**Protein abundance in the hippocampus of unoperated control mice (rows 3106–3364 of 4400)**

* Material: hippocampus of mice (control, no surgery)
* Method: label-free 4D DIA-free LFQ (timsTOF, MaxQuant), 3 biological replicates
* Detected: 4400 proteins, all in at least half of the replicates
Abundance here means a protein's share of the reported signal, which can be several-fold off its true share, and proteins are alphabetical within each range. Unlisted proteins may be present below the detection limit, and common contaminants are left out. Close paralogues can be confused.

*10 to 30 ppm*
Broad substrate specificity ATP-binding cassette transporter ABCG2 (Abcg2); sn-1-specific diacylglycerol lipase ABHD11 (Abhd11); Putative protein-lysine deacylase ABHD14B (Abhd14b); Alpha/beta hydrolase domain-containing protein 17B (Abhd17b); Axin interactor, dorsalization-associated protein (Aida); Apoptosis-inducing factor 3 (Aifm3); A-kinase anchor protein 7 isoform alpha (Akap7); Ankyrin repeat and MYND domain-containing protein 2 (Ankmy2); Rho GTPase-activating protein 12 (Arhgap12); AT-rich interactive domain-containing protein 1A (Arid1a); Armadillo repeat-containing X-linked protein 3 (Armcx3); Endoplasmic reticulum transmembrane helix translocase (Atp13a1).
BRISC and BRCA1-A complex member 2 (Babam2); Branched-chain-amino-acid aminotransferase, mitochondrial (Bcat2); Bcl-2-like protein 1 (Bcl2l1); Bcl-2-associated transcription factor 1 (Bclaf1); Bone morphogenetic protein receptor type-2 (Bmpr2); Carbonic anhydrase 14 (Ca14); Voltage-dependent L-type calcium channel subunit beta-2 (Cacnb2); E3 ubiquitin-protein ligase CBL (Cbl); Cell division cycle protein 16 homolog (Cdc16); CDKN2A-interacting protein (Cdkn2aip); Centrin-2 (Cetn2); Coiled-coil-helix-coiled-coil-helix domain-containing protein 2 (Chchd2).
Charged multivesicular body protein 3 (Chmp3); H(+)/Cl(-) exchange transporter 6 (Clcn6); Claudin-10 (Cldn10); Claudin domain-containing protein 1 (Cldnd1); Cap-specific mRNA (nucleoside-2'-O-)-methyltransferase 1 (Cmtr1); Protein canopy homolog 3 (Cnpy3); COMM domain-containing protein 3 (Commd3); COMM domain-containing protein 6 (Commd6); NADPH-dependent 3-demethoxyubiquinone 3-hydroxylase, mitochondrial (Coq7); Complexin-3 (Cplx3); Copine-2 (Cpne2); Cleavage and polyadenylation specificity factor subunit 6 (Cpsf6).
Chondroitin sulfate proteoglycan 4 (Cspg4); Cleavage stimulation factor subunit 2 (Cstf2); C-terminal-binding protein 2 (Ctbp2); Cytoglobin (Cygb); Netrin receptor DCC (Dcc); Phospholipase DDHD1 (Ddhd1); Dendrin (Ddn); ATP-dependent RNA helicase DDX3Y (Ddx3y); Deoxyguanosine kinase, mitochondrial (Dguok); Dehydrogenase/reductase SDR family member 7 (Dhrs7); H/ACA ribonucleoprotein complex subunit DKC1 (Dkc1); ATP synthase subunit s, mitochondrial (Dmac2l).
DnaJ homolog subfamily C member 8 (Dnajc8); Dolichol-phosphate mannosyltransferase subunit 1 (Dpm1); Dipeptidyl peptidase 9 (Dpp9); Eukaryotic translation elongation factor 1 epsilon-1 (Eef1e1); Selenocysteine-specific elongation factor (Eefsec); Elongation factor-like GTPase 1 (Efl1); Translation initiation factor eIF2B subunit delta (Eif2b4); Translation initiation factor eIF2B subunit epsilon (Eif2b5); Endoplasmic reticulum membrane protein complex subunit 7 (Emc7); Echinoderm microtubule-associated protein-like 1 (Eml1); Endonuclease G, mitochondrial (Endog); Protein 4.1 (Epb41).
Ephrin type-A receptor 6 (Epha6); Ephrin type-B receptor 3 (Ephb3/Ephb4); Tissue factor (F3); 40-kDa huntingtin-associated protein (F8a1); Protein FAM210A (Fam210a); F-box only protein 3 (Fbxo3); L-fucose kinase (Fcsk); Fibroblast growth factor 12 (Fgf12); Peptidyl-prolyl cis-trans isomerase FKBP1B (Fkbp1b); Protein farnesyltransferase/geranylgeranyltransferase type-1 subunit alpha (Fnta); FUN14 domain-containing protein 1 (Fundc1); GRB2-associated-binding protein 1 (Gab1).
Guanidinoacetate N-methyltransferase (Gamt); GRIP and coiled-coil domain-containing protein 2 (Gcc2); Geranylgeranyl pyrophosphate synthase (Ggps1); Gap junction beta-6 protein (Gjb6); Mannose-1-phosphate guanylyltransferase regulatory subunit alpha (Gmppa); Guanine nucleotide-binding protein G(olf) subunit alpha (Gnal); Golgin subfamily A member 2 (Golga2); G protein-regulated inducer of neurite outgrowth 3 (Gprin3); Protein Aster-B (Gramd1b); Glutamate receptor 4 (Gria4); Hydroxyacylglutathione hydrolase-like protein (Haghl); Hephaestin (Heph).
Probable E3 ubiquitin-protein ligase HERC4 (Herc4); Huntingtin-interacting protein 1 (Hip1); Histamine N-methyltransferase (Hnmt); 11-beta-hydroxysteroid dehydrogenase 1 (Hsd11b1); Hydroxysteroid dehydrogenase-like protein 2 (Hsdl2); Iron-sulfur cluster assembly factor IBA57, mitochondrial (Iba57); Isopentenyl-diphosphate Delta-isomerase 1 (Idi1); Katanin p60 ATPase-containing subunit A-like 1 (Katnal1); Voltage-gated potassium channel subunit beta-1 (Kcnab1); Kynurenine--oxoglutarate transaminase 1 (Kyat1); Kynurenine--oxoglutarate transaminase 3 (Kyat3); Lysosome-associated membrane glycoprotein 5 (Lamp5).
Ragulator complex protein LAMTOR2 (Lamtor2); Inner nuclear membrane protein Man1 (Lemd3); VIP36-like protein (Lman2l); Leucine-rich repeat and fibronectin type III domain-containing protein 1 (Lrfn1); E3 ubiquitin-protein ligase LRSAM1 (Lrsam1); Protein LSM14 homolog B (Lsm14b); U6 snRNA-associated Sm-like protein LSm2 (Lsm2); U6 snRNA-associated Sm-like protein LSm3 (Lsm3); Lysophospholipase-like protein 1 (Lyplal1); LysM and putative peptidoglycan-binding domain-containing protein 1 (Lysmd1); Protein mago nashi homolog 2 (Magohb/Magoh); Dual specificity mitogen-activated protein kinase kinase 7 (Map2k7).
Mitogen-activated protein kinase 8 (Mapk8); Cell surface glycoprotein MUC18 (Mcam); Mapk-regulated corepressor-interacting protein 1 (Mcrip1); MAM domain-containing glycosylphosphatidylinositol anchor protein 2 (Mdga2); Mitochondrial intermediate peptidase (Mipep); Target of rapamycin complex subunit LST8 (Mlst8); Methylthioribose-1-phosphate isomerase (Mri1); Large ribosomal subunit protein uL1m (Mrpl1); Small ribosomal subunit protein uS2m (Mrps2); Small ribosomal subunit protein mS22 (Mrps22); Small ribosomal subunit protein mS27 (Mrps27); Small ribosomal subunit protein mS34 (Mrps34).
Small ribosomal subunit protein uS7m (Mrps7); Small ribosomal subunit protein uS9m (Mrps9); Magnesium transporter MRS2 homolog, mitochondrial (Mrs2); Phosphatidylinositol-3,5-bisphosphate 3-phosphatase MTMR6 (Mtmr6); Microtubule-associated tumor suppressor candidate 2 homolog (Mtus2); Diphosphomevalonate decarboxylase (Mvd); Myb-binding protein 1A (Mybbp1a); N-alpha-acetyltransferase 35, NatC auxiliary subunit (Naa35); Nuclear cap-binding protein subunit 1 (Ncbp1); Nuclear receptor coactivator 7 (Ncoa7); Complex I intermediate-associated protein 30, mitochondrial (Ndufaf1); NADH dehydrogenase [ubiquinone] 1 beta subcomplex subunit 1 (Ndufb1).
Protein kinase C-binding protein NELL2 (Nell2); Neudesin (Nenf); Neuroligin 4-like (Nlgn4l); Nucleolar and coiled-body phosphoprotein 1 (Nolc1); Netrin-G1 (Ntng1); U8 snoRNA-decapping enzyme (Nudt16); ADP-ribose pyrophosphatase, mitochondrial (Nudt9); Nuclear pore glycoprotein p62 (Nup62); Oxysterol-binding protein 2 (Osbp2); Overexpressed in colon carcinoma 1 protein homolog (P0C913); Phosphofurin acidic cluster sorting protein 2 (Pacs2); Bifunctional 3'-phosphoadenosine 5'-phosphosulfate synthase 1 (Papss1).
Purkinje cell protein 4-like protein 1 (Pcp4l1); cAMP and cAMP-inhibited cGMP 3',5'-cyclic phosphodiesterase 10A (Pde10a); 3',5'-cyclic-AMP phosphodiesterase 4A (Pde4a); Peroxisomal membrane protein PEX14 (Pex14); Peroxisomal targeting signal 1 receptor (Pex5); GPI inositol-deacylase (Pgap1); Phosphorylase b kinase regulatory subunit alpha, skeletal muscle isoform (Phka1); Phosphatidylinositol 4-kinase type 2-alpha (Pi4k2a); GPI-anchor transamidase component PIGT (Pigt); Phosphatidylinositol 3-kinase regulatory subunit beta (Pik3r2); Serine/threonine-protein kinase N3 (Pkn3); Pleiotropic regulator 1 (Plrg1).
Plastin-1 (Pls1); Plexin-A2 (Plxna2); DNA-directed RNA polymerase III subunit RPC4 (Polr3d); Protein O-linked-mannose beta-1,4-N-acetylglucosaminyltransferase 2 (Pomgnt2); Protein phosphatase 1 regulatory subunit 12B (Ppp1r12b); Apoptosis-stimulating of p53 protein 1 (Ppp1r13b); Serine/threonine-protein phosphatase 4 regulatory subunit 4 (Ppp4r4); 5'-AMP-activated protein kinase catalytic subunit alpha-2 (Prkaa2); Phosphoribosyl pyrophosphate synthase-associated protein 1 (Prpsap1); Protein prune homolog 2 (Prune2); Tyrosine-protein phosphatase non-receptor type 1 (Ptpn1); Purine-rich element-binding protein gamma (Purg).
Glutamyl-tRNA(Gln) amidotransferase subunit A, mitochondrial (Qrsl1); Ras-related protein Rab-9A (Rab9a); Rab GTPase-activating protein 1-like (Rabgap1l); Geranylgeranyl transferase type-2 subunit beta (Rabggtb); Ran-binding protein 6 (Ranbp6); RB1-inducible coiled-coil protein 1 (Rb1cc1); Rabenosyn-5 (Rbsn); Regulator of chromosome condensation (Rcc1); RELT-like protein 2 (Rell2); RILP-like protein 1 (Rilpl1); Rho family-interacting cell polarization regulator 1 (Ripor1); Protein XRP2 (Rp2).
Large ribosomal subunit protein eL29 (Rpl29); Reticulon-4 receptor (Rtn4r); Protein S100-A16 (S100a16); Sphingosine 1-phosphate receptor 1 (S1pr1); U4/U6.U5 tri-snRNP-associated protein 1 (Sart1); Lysosome membrane protein 2 (Scarb2); Sodium channel protein type 8 subunit alpha (Scn8a); Stromal cell-derived factor 2-like protein 1 (Sdf2l1); Translocation protein SEC63 homolog (Sec63); Semaphorin-4D (Sema4d); Serine incorporator 1 (Serinc1); Sphingosine-1-phosphate lyase 1 (Sgpl1).
SH2B adapter protein 1 (Sh2b1); Mitochondrial carnitine/acylcarnitine carrier protein (Slc25a20); Solute carrier family 25 member 35 (Slc25a35); Zinc transporter ZIP6 (Slc39a6); SWI/SNF-related matrix-associated actin-dependent regulator of chromatin subfamily B member 1 (Smarcb1); SNARE-associated protein Snapin (Snapin); U5 small nuclear ribonucleoprotein 40 kDa protein (Snrnp40); U2 small nuclear ribonucleoprotein A' (Snrpa1); Son of sevenless homolog 1 (Sos1); Sphingosine kinase 2 (Sphk2); SPRY domain-containing protein 7 (Spryd7); FACT complex subunit SSRP1 (Ssrp1).
RNA polymerase II subunit A C-terminal domain phosphatase SSU72 (Ssu72); Stathmin-3 (Stmn3); STE20-related kinase adapter protein alpha (Strada); Syntaxin-2 (Stx2); Small ubiquitin-related modifier 1 (Sumo1); Surfeit locus protein 1 (Surf1); Surfeit locus protein 4 (Surf4); Small VCP/p97-interacting protein (Svip); Synaptotagmin-11 (Syt11); Phosphatidate cytidylyltransferase, mitochondrial (Tamm41); Serine/threonine-protein kinase TAO2 (Taok2); Transmembrane anterior posterior transformation protein 1 (Tapt1).
TBC1 domain family member 15 (Tbc1d15); TBC1 domain family member 5 (Tbc1d5); Tubulin-specific chaperone C (Tbcc); THUMP domain-containing protein 1 (Thumpd1); Transmembrane 9 superfamily member 3 (Tm9sf3); Transmembrane 9 superfamily member 4 (Tm9sf4); Transmembrane and coiled-coil domains protein 2 (Tmcc2); Transmembrane emp24 domain-containing protein 9 (Tmed9); Trimeric intracellular cation channel type A (Tmem38a); Transmembrane protein 9B (Tmem9b); Tumor necrosis factor receptor superfamily member 21 (Tnfrsf21); Trafficking protein particle complex subunit 11 (Trappc11).
Trafficking protein particle complex subunit 2-like protein (Trappc2l); Tumor protein p53-inducible protein 11 (Trp53i11); Hamartin (Tsc1); Tetraspanin-9 (Tspan9); E3 ubiquitin-protein ligase TTC3 (Ttc3); Tetratricopeptide repeat protein 39C (Ttc39c); Tetratricopeptide repeat protein 9A (Ttc9); Thioredoxin domain-containing protein 12 (Txndc12); UDP-N-acetylhexosamine pyrophosphorylase-like protein 1 (Uap1l1); Upstream-binding protein 1 (Ubp1); E3 ubiquitin-protein ligase UBR1 (Ubr1); E3 ubiquitin-protein ligase UBR3 (Ubr3).
UBX domain-containing protein 4 (Ubxn4); Ubiquitin carboxyl-terminal hydrolase isozyme L5 (Uchl5); Uridine-cytidine kinase-like 1 (Uckl1); Ubiquitin-fold modifier-conjugating enzyme 1 (Ufc1); Netrin receptor UNC5A (Unc5a); Ubiquitin carboxyl-terminal hydrolase 4 (Usp4); Vesicle-associated membrane protein 4 (Vamp4); Vacuolar protein-sorting-associated protein 25 (Vps25); Vam6/Vps39-like protein (Vps39); WD repeat-containing protein 41 (Wdr41); WD repeat domain phosphoinositide-interacting protein 3 (Wdr45b); Methylosome protein WDR77 (Wdr77).
WD repeat-containing protein 91 (Wdr91); WAS/WASL-interacting protein family member 2 (Wipf2); YLP motif-containing protein 1 (Ylpm1); YTH domain-containing family protein 3 (Ythdf3); Palmitoyltransferase ZDHHC5 (Zdhhc5); Zinc finger matrin-type protein 2 (Zmat2); BUB3-interacting and GLEBS motif-containing protein ZNF207 (Znf207).